# Probable replication factor A 73 kDa subunit (rpa-1) in Caenorhabditis elegans

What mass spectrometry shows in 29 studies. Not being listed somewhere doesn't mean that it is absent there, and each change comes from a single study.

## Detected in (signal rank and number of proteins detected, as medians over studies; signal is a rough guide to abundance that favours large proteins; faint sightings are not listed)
• embryo  rank 220 of 1900 (1 study)
• whole animal  rank 680 of 4700 (4 studies, 560 to 1100)
• young adult  rank 730 of 5200 (2 studies, 420 to 1000)
• gonad  rank 570 of 2500 (1 study)
• whole organism  rank 770 of 4100 (6 studies, 390 to 1000)
• whole body  rank 870 of 5100 (8 studies, middle half 770 to 1400)
• whole worm  rank 510 of 1400 (1 study)
• gravid adult  rank 810 of 3400 (1 study)
• germline  rank 420 of 720 (1 study)
• larva  rank 920 of 3300 (1 study)
• L4 larva  rank 1800 of 6000 (1 study)
• dauer larva  rank 1400 of 3100 (1 study)
• adult worm  rank 1400 of 2100 (1 study)

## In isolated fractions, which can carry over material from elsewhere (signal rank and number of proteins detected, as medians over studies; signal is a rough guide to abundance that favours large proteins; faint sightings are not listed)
• whole-animal lysate, insoluble fraction  rank 580 of 2700 (1 study)
• whole animal, insoluble fraction  rank 840 of 3900 (1 study)
• whole-animal lysate, soluble fraction  rank 920 of 4000 (1 study)

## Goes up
• single whole adult Caenorhabditis elegans worms; adult day 10 vs adult day 1: 1.8x (n=10)
• single whole adult Caenorhabditis elegans worms; adult day 10 vs adult day 5: 1.6x (n=10)
• whole daf-2(e1370) mutant Caenorhabditis elegans larvae; L3 larvae (exiting dauer) vs dauer larvae: 2.7x (n=3)
• insoluble protein aggregates from Caenorhabditis elegans; day 6 vs day 0, wild type: 2x (n=3)
• whole Caenorhabditis elegans worms; ufd-3 mutant vs wild type: 1.7x (n=3)
• whole adult C. elegans worms; day 15 vs day 1 of adulthood, wild type: 1.6x (n=4)
• whole adult Caenorhabditis elegans worms fed E. coli HT115; adult day 12 vs adult day 2, both control RNAi: 1.6x (n=5)
• whole 4-day-old adult Caenorhabditis elegans EG1285 unc-47p::GFP GABAergic reporter worms; 200 µg/mL silica nanoparticles vs water mock control: 1.6x (n=6)
• 1-day-old adult Caenorhabditis elegans sek-1 mutant worms; cisplatin (300 ug/ml, 6 h) vs untreated, in sek-1 mutants: 1.4x (n=4)

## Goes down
• whole adult C. elegans worms; daf-2(e1370) vs wild type, both at day 15 of adulthood: 2.5x (n=4)

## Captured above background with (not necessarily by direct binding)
• oligo(dT) pull-downs from young adult vhl-1(ok161) mutant Caenorhabditis elegans worms; UV-crosslinked vs non-crosslinked oligo(dT) capture, vhl-1(ok161) mutant: 20x (n=2)

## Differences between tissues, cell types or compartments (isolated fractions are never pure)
• Caenorhabditis elegans; gonad vs intestine, single-worm tissue: 26x higher (n=6)
• Caenorhabditis elegans; gonad vs intestine, tissue pooled from five worms: 4.6x higher (n=4)